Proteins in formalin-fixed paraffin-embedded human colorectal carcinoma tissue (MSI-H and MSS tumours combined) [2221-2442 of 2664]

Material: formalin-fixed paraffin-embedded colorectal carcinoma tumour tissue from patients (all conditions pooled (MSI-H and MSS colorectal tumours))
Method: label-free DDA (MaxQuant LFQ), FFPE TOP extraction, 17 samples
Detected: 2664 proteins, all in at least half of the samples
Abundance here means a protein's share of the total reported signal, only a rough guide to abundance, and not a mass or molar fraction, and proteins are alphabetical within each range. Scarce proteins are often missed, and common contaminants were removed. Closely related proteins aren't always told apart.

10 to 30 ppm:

| Gene | Accession | Protein name |
| --- | --- | --- |
| AAMDC | Q9H7C9 | Mth938 domain-containing protein |
| ABCB7 | O75027 | Iron-sulfur clusters transporter ABCB7, mitochondrial |
| ABCF2 | Q9UG63 | ATP-binding cassette sub-family F member 2 |
| ABHD16A | O95870 | Phosphatidylserine lipase ABHD16A |
| ACP2 | P11117 | Lysosomal acid phosphatase |
| ADNP | Q9H2P0 | Activity-dependent neuroprotector homeobox protein |
| AKAP1 | Q92667 | A-kinase anchor protein 1, mitochondrial |
| AKR1B10 | O60218 | Aldo-keto reductase family 1 member B10 |
| ALDH1L1 | O75891 | Cytosolic 10-formyltetrahydrofolate dehydrogenase |
| ANPEP | P15144 | Aminopeptidase N |
| AOC1 | P19801 | Diamine oxidase [copper-containing] |
| AP1M1 | Q9BXS5 | AP-1 complex subunit mu-1 |
| AP1S1 | P61966 | AP-1 complex subunit sigma-1A |
| AP3M1 | Q9Y2T2 | AP-3 complex subunit mu-1 |
| ARFIP2 | P53365 | Arfaptin-2 |
| ARHGAP17 | Q68EM7 | Rho GTPase-activating protein 17 |
| ARHGAP4 | P98171 | Rho GTPase-activating protein 4 |
| ARHGAP45 | Q92619 | Rho GTPase-activating protein 45 |
| ARL1 | P40616 | ADP-ribosylation factor-like protein 1 |
| ARL8A | Q96BM9 | ADP-ribosylation factor-like protein 8A |
| ARMCX3 | Q9UH62 | Armadillo repeat-containing X-linked protein 3 |
| ARMT1 | Q9H993 | Damage-control phosphatase ARMT1 |
| ATAD1 | Q8NBU5 | Outer mitochondrial transmembrane helix translocase |
| ATP2A3 | Q93084 | Sarcoplasmic/endoplasmic reticulum calcium ATPase 3 |
| ATXN10 | Q9UBB4 | Ataxin-10 |
| BACC1 | Q8IXM2 | BPTF-associated chromatin complex component 1 |
| BAG3 | O95817 | BAG family molecular chaperone regulator 3 |
| BAIAP2L1 | Q9UHR4 | BAR/IMD domain-containing adapter protein 2-like 1 |
| BAX | Q07812 | Apoptosis regulator BAX |
| BCS1L | Q9Y276 | Mitochondrial chaperone BCS1 |
| BPHL | Q86WA6 | Serine hydrolase BPHL |
| BRIX1 | Q8TDN6 | Ribosome biogenesis protein BRX1 homolog |
| BROX | Q5VW32 | BRO1 domain-containing protein BROX |
| BST2 | Q10589 | Bone marrow stromal antigen 2 |
| C8A | P07357 | Complement component C8 alpha chain |
| CAVIN2 | O95810 | Caveolae-associated protein 2 |
| CD2AP | Q9Y5K6 | CD2-associated protein |
| CD38 | P28907 | ADP-ribosyl cyclase/cyclic ADP-ribose hydrolase 1 |
| CES1 | P23141 | Liver carboxylesterase 1 |
| CFAP20 | Q9Y6A4 | Cilia- and flagella-associated protein 20 |
| CHCHD6 | Q9BRQ6 | MICOS complex subunit MIC25 |
| CHMP4A | Q9BY43 | Charged multivesicular body protein 4a |
| CHTOP | Q9Y3Y2 | Chromatin target of PRMT1 protein |
| CKAP5 | Q14008 | Cytoskeleton-associated protein 5 |
| CNEP1R1 | Q8N9A8 | Nuclear envelope phosphatase-regulatory subunit 1 |
| COL5A2 | P05997 | Collagen alpha-2(V) chain |
| COMP | P49747 | Cartilage oligomeric matrix protein |
| COPS8 | Q99627 | COP9 signalosome complex subunit 8 |
| CPB2 | Q96IY4 | Carboxypeptidase B2 |
| CPSF1 | Q10570 | Cleavage and polyadenylation specificity factor subunit 1 |
| CREB1/ATF1 | P16220 | Cyclic AMP-responsive element-binding protein 1 |
| CRYBG1 | Q9Y4K1 | Beta/gamma crystallin domain-containing protein 1 |
| CSNK2A2 | P19784 | Casein kinase II subunit alpha' |
| CST3 | P01034 | Cystatin-C |
| CUL4A | Q13619 | Cullin-4A |
| CWC15 | Q9P013 | Spliceosome-associated protein CWC15 homolog |
| CYP27A1 | Q02318 | Sterol 26-hydroxylase, mitochondrial |
| DAG1 | Q14118 | Dystroglycan 1 |
| DCTD | P32321 | Deoxycytidylate deaminase |
| DDX27 | Q96GQ7 | Probable ATP-dependent RNA helicase DDX27 |
| DECR2 | Q9NUI1 | Peroxisomal 2,4-dienoyl-CoA reductase [(3E)-enoyl-CoA-producing] |
| DGAT1 | O75907 | Diacylglycerol O-acyltransferase 1 |
| DHODH | Q02127 | Dihydroorotate dehydrogenase (quinone), mitochondrial |
| DNAJA3 | Q96EY1 | DnaJ homolog subfamily A member 3, mitochondrial |
| DNAJC7 | Q99615 | DnaJ homolog subfamily C member 7 |
| DYSF | O75923 | Dysferlin |
| EBP | Q15125 | 3-beta-hydroxysteroid-Delta(8),Delta(7)-isomerase |
| EEA1 | Q15075 | Early endosome antigen 1 |
| ENDOD1 | O94919 | Endonuclease domain-containing 1 protein |
| EPN1 | Q9Y6I3 | Epsin-1 |
| EPS15 | P42566 | Epidermal growth factor receptor substrate 15 |
| ESRP1 | Q6NXG1 | Epithelial splicing regulatory protein 1 |
| EXOC1 | Q9NV70 | Exocyst complex component 1 |
| FABP4 | P15090 | Fatty acid-binding protein, adipocyte |
| FBLIM1 | Q8WUP2 | Filamin-binding LIM protein 1 |
| FDFT1 | P37268 | Squalene synthase |
| FGL2 | Q14314 | Fibroleukin |
| FLOT2 | Q14254 | Flotillin-2 |
| FMOD | Q06828 | Fibromodulin |
| FN3KRP | Q9HA64 | Ketosamine-3-kinase |
| FNTA | P49354 | Protein farnesyltransferase/geranylgeranyltransferase type-1 subunit alpha |
| GBF1 | Q92538 | Golgi-specific brefeldin A-resistance guanine nucleotide exchange factor 1 |
| GM2A | P17900 | Ganglioside GM2 activator |
| GNB4 | Q9HAV0 | Guanine nucleotide-binding protein subunit beta-4 |
| GNL1 | P36915 | Guanine nucleotide-binding protein-like 1 |
| GOLPH3 | Q9H4A6 | Golgi phosphoprotein 3 |
| GPD1 | P21695 | Glycerol-3-phosphate dehydrogenase [NAD(+)], cytoplasmic |
| GSDMB | Q8TAX9 | Gasdermin-B |
| GTF2F1 | P35269 | General transcription factor IIF subunit 1 |
| HGS | O14964 | Hepatocyte growth factor-regulated tyrosine kinase substrate |
| HMOX2 | P30519 | Heme oxygenase 2 |
| HSPB7 | Q9UBY9 | Heat shock protein beta-7 |
| IAH1 | Q2TAA2 | Isoamyl acetate-hydrolyzing esterase 1 homolog |
| IDE | P14735 | Insulin-degrading enzyme |
| IGBP1 | P78318 | Immunoglobulin-binding protein 1 |
| JPT2 | Q9H910 | Jupiter microtubule associated homolog 2 |
| KIF2A | O00139 | Kinesin-like protein KIF2A |
| LANCL2 | Q9NS86 | LanC-like protein 2 |
| LNPK | Q9C0E8 | Endoplasmic reticulum junction formation protein lunapark |
| LSM3 | P62310 | U6 snRNA-associated Sm-like protein LSm3 |
| LSM4 | Q9Y4Z0 | U6 snRNA-associated Sm-like protein LSm4 |
| ME1 | P48163 | NADP-dependent malic enzyme |
| MICAL1 | Q8TDZ2 | [F-actin]-monooxygenase MICAL1 |
| MMAA | Q8IVH4 | Methylmalonic aciduria type A protein, mitochondrial |
| MOB1A/MOB1B | Q9H8S9 | MOB kinase activator 1A |
| MOV10 | Q9HCE1 | Helicase MOV-10 |
| MRC1 | P22897 | Macrophage mannose receptor 1 |
| MRE11 | P49959 | Double-strand break repair protein MRE11 |
| MRPL15 | Q9P015 | Large ribosomal subunit protein uL15m |
| MRPL16 | Q9NX20 | Large ribosomal subunit protein uL16m |
| MRPL3 | P09001 | Large ribosomal subunit protein uL3m |
| MRPL44 | Q9H9J2 | Large ribosomal subunit protein mL44 |
| MRPL46 | Q9H2W6 | Large ribosomal subunit protein mL46 |
| MRPL49 | Q13405 | Large ribosomal subunit protein mL49 |
| MRPL53 | Q96EL3 | Large ribosomal subunit protein mL53 |
| MRPL57 | Q9BQC6 | Large ribosomal subunit protein mL63 |
| MRPL58 | Q14197 | Large ribosomal subunit protein mL62 |
| MRPS14 | O60783 | Small ribosomal subunit protein uS14m |
| MRPS15 | P82914 | Small ribosomal subunit protein uS15m |
| MRPS18A | Q9NVS2 | Large ribosomal subunit protein mL66 |
| MRPS30 | Q9NP92 | Large ribosomal subunit protein mL65 |
| MRPS5 | P82675 | Small ribosomal subunit protein uS5m |
| MRPS9 | P82933 | Small ribosomal subunit protein uS9m |
| MRRF | Q96E11 | Ribosome-recycling factor, mitochondrial |
| MUC5AC | P98088 | Mucin-5AC |
| MYG1 | Q9HB07 | MYG1 exonuclease |
| NAA10 | P41227 | N-alpha-acetyltransferase 10 |
| NAA50 | Q9GZZ1 | N-alpha-acetyltransferase 50 |
| NARS2 | Q96I59 | Asparaginyl-tRNA synthetase |
| NAXE | Q8NCW5 | NAD(P)H-hydrate epimerase |
| NCF2 | P19878 | Neutrophil cytosol factor 2 |
| NCKAP1L | P55160 | Nck-associated protein 1-like |
| NDUFA7 | O95182 | NADH dehydrogenase [ubiquinone] 1 alpha subcomplex subunit 7 |
| NDUFAF2 | Q8N183 | NADH dehydrogenase [ubiquinone] 1 alpha subcomplex assembly factor 2 |
| NDUFB7 | P17568 | NADH dehydrogenase [ubiquinone] 1 beta subcomplex subunit 7 |
| NEK9 | Q8TD19 | Serine/threonine-protein kinase Nek9 |
| NLN | Q9BYT8 | Neurolysin, mitochondrial |
| NMI | Q13287 | N-myc-interactor |
| NPEPL1 | Q8NDH3 | Probable aminopeptidase NPEPL1 |
| NRAS/KRAS/HRAS | P01111 | GTPase NRas |
| NUB1 | Q9Y5A7 | NEDD8 ultimate buster 1 |
| NUDCD2 | Q8WVJ2 | NudC domain-containing protein 2 |
| NUP160 | Q12769 | Nuclear pore complex protein Nup160 |
| NUP35 | Q8NFH5 | Nucleoporin NUP35 |
| NUP50 | Q9UKX7 | Nuclear pore complex protein Nup50 |
| NUP62 | P37198 | Nuclear pore glycoprotein p62 |
| OAS2 | P29728 | 2'-5'-oligoadenylate synthase 2 |
| PAWR | Q96IZ0 | PRKC apoptosis WT1 regulator protein |
| PCYT1A | P49585 | Choline-phosphate cytidylyltransferase A |
| PDS5B | Q9NTI5 | Sister chromatid cohesion protein PDS5 homolog B |
| PGM2L1 | Q6PCE3 | Glucose 1,6-bisphosphate synthase |
| PITPNA | Q00169 | Phosphatidylinositol transfer protein alpha isoform |
| PLXNB2 | O15031 | Plexin-B2 |
| POLDIP3 | Q9BY77 | Polymerase delta-interacting protein 3 |
| POLR2H | P52434 | DNA-directed RNA polymerases I, II, and III subunit RPABC3 |
| PPIF | P30405 | Peptidyl-prolyl cis-trans isomerase F, mitochondrial |
| PPME1 | Q9Y570 | Protein phosphatase methylesterase 1 |
| PPP4C | P60510 | Serine/threonine-protein phosphatase 4 catalytic subunit |
| PROS1 | P07225 | Vitamin K-dependent protein S |
| PRPF3 | O43395 | U4/U6 small nuclear ribonucleoprotein Prp3 |
| PSMG2 | Q969U7 | Proteasome assembly chaperone 2 |
| PSPH | P78330 | Phosphoserine phosphatase |
| PTK2 | Q05397 | Focal adhesion kinase 1 |
| QNG1 | Q5T6V5 | Queuosine 5'-phosphate N-glycosylase/hydrolase |
| RAD21 | O60216 | Double-strand-break repair protein rad21 homolog |
| RAD50 | Q92878 | DNA repair protein RAD50 |
| RBM17 | Q96I25 | Splicing factor 45 |
| RBP1 | P09455 | Retinol-binding protein 1 |
| RCN3 | Q96D15 | Reticulocalbin-3 |
| RDH14 | Q9HBH5 | Retinol dehydrogenase 14 |
| RENBP | P51606 | N-acylglucosamine 2-epimerase |
| RER1 | O15258 | Protein RER1 |
| REXO2 | Q9Y3B8 | Oligoribonuclease, mitochondrial |
| RHOT1 | Q8IXI2 | Mitochondrial Rho GTPase 1 |
| RRP12 | Q5JTH9 | RRP12-like protein |
| RRS1 | Q15050 | Ribosome biogenesis regulatory protein homolog |
| RUFY1 | Q96T51 | RUN and FYVE domain-containing protein 1 |
| SARS2 | Q9NP81 | Serine--tRNA ligase, mitochondrial |
| SCO2 | O43819 | Protein SCO2 homolog, mitochondrial |
| SEC24A | O95486 | Protein transport protein Sec24A |
| SEL1L | Q9UBV2 | Protein sel-1 homolog 1 |
| SERPINE2 | P07093 | Glia-derived nexin |
| SF3B4 | Q15427 | Splicing factor 3B subunit 4 |
| SGTA | O43765 | Small glutamine-rich tetratricopeptide repeat-containing protein alpha |
| SLC16A3 | O15427 | Monocarboxylate transporter 4 |
| SMAP2 | Q8WU79 | Stromal membrane-associated protein 2 |
| SMARCA4 | P51532 | SWI/SNF-related matrix-associated actin-dependent regulator of chromatin subfamily A member 4 |
| SNW1 | Q13573 | SNW domain-containing protein 1 |
| SORBS2 | O94875 | Sorbin and SH3 domain-containing protein 2 |
| SPRYD4 | Q8WW59 | SPRY domain-containing protein 4 |
| SQSTM1 | Q13501 | Sequestosome-1 |
| SRP19 | P09132 | Signal recognition particle 19 kDa protein |
| SRPK1 | Q96SB4 | SRSF protein kinase 1 |
| SRRM1 | Q8IYB3 | Serine/arginine repetitive matrix protein 1 |
| SRSF5 | Q13243 | Serine/arginine-rich splicing factor 5 |
| STAT5B/STAT5A | P51692 | Signal transducer and activator of transcription 5B |
| STIM1 | Q13586 | Stromal interaction molecule 1 |
| SUN2 | Q9UH99 | SUN domain-containing protein 2 |
| SYAP1 | Q96A49 | Synapse-associated protein 1 |
| TACO1 | Q9BSH4 | Translational activator of cytochrome c oxidase 1 |
| TCIRG1 | Q13488 | V-type proton ATPase 116 kDa subunit a 3 |
| TEX264 | Q9Y6I9 | Testis-expressed protein 264 |
| THBS4 | P35443 | Thrombospondin-4 |
| THOP1 | P52888 | Thimet oligopeptidase |
| TIGAR | Q9NQ88 | Fructose-2,6-bisphosphatase TIGAR |
| TPD52L3 | Q96J77 | Tumor protein D55 |
| TRA2A | Q13595 | Transformer-2 protein homolog alpha |
| TRAM1 | Q15629 | Translocating chain-associated membrane protein 1 |
| UBA7 | P41226 | Ubiquitin-like modifier-activating enzyme 7 |
| UBE2L6 | O14933 | Ubiquitin/ISG15-conjugating enzyme E2 L6 |
| UBLCP1 | Q8WVY7 | Ubiquitin-like domain-containing CTD phosphatase 1 |
| VPS13C | Q709C8 | Intermembrane lipid transfer protein VPS13C |
| VPS26B | Q4G0F5 | Vacuolar protein sorting-associated protein 26B |
| VTI1B | Q9UEU0 | Vesicle transport through interaction with t-SNAREs homolog 1B |
| VWA8 | A3KMH1 | von Willebrand factor A domain-containing protein 8 |
| WASF2 | Q9Y6W5 | Actin-binding protein WASF2 |
| WDR5 | P61964 | WD repeat-containing protein 5 |
| WDR77 | Q9BQA1 | Methylosome protein WDR77 |
| WDR82 | Q6UXN9 | WD repeat-containing protein 82 |
| WFS1 | O76024 | Wolframin |
| WIPF1 | O43516 | WAS/WASL-interacting protein family member 1 |
| ZFR | Q96KR1 | Zinc finger RNA-binding protein |